## A0A0R4J5M7 – Uncharacterized protein in Glycine max

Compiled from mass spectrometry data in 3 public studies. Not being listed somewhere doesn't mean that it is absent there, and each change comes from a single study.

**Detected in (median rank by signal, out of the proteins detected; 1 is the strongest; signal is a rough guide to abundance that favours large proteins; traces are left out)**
alternative protein food | no. 840 of 4300 (1 study)
leaf | no. 1800 of 7200 (1 study)
seed | no. 2300 of 3500 (1 study)